## Cold shock protein (SSHG_03529) in Streptomyces albus [D6AZI8]

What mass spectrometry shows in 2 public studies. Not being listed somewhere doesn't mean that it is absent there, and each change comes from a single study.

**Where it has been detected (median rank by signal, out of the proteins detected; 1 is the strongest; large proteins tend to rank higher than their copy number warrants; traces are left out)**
• cultured cells	no. 890 of 1800 (2 studies, 550 to 1200)

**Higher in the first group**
• Streptomyces albus cultures grown in test tubes for 1 day; 1 copy of CYP119 vs control strain without CYP119: 1.7-fold (n=6)
• Streptomyces albus cultures grown in test tubes for 1 day; 3 copies of CYP119 vs control strain without CYP119: 1.7-fold (n=6)